**Saccharomyces cerevisiae Steryl acetyl hydrolase 1 (SAY1)**

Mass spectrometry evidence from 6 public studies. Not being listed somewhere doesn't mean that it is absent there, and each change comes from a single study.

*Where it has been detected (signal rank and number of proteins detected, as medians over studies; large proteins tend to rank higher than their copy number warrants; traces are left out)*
* cultured cells; rank 2400 of 4000 (4 studies, 1300 to 2800)

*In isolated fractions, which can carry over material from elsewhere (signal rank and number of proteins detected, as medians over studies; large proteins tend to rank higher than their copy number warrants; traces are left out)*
* cultured cells, vacuolar membrane; rank 670 of 2600 (1 study)

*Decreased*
* Saccharomyces cerevisiae BY4741 rrp6 deletion cells vs Saccharomyces cerevisiae BY4741 wild-type cells | rrp6 deletion vs wild type, both naive | 1.9× (n=4)